Title: V5H3Q0 Uncharacterized protein, Ixodes ricinus

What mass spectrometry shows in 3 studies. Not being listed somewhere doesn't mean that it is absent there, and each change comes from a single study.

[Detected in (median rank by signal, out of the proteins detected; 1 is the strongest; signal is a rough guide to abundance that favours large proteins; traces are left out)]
  midgut: #83 of 800 (3 studies, 34 to 370)

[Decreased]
  3 days of feeding vs unfed, in midgut of adult female Ixodes ricinus ticks: 5.2-fold (n=3)
  5 days of feeding vs unfed, in midgut of adult female Ixodes ricinus ticks: 9-fold (n=3)
  4 days after detachment vs unfed, in midgut of adult female Ixodes ricinus ticks: 4.3-fold (n=3)
  6 days after detachment vs unfed, in midgut of adult female Ixodes ricinus ticks: 2.9-fold (n=3)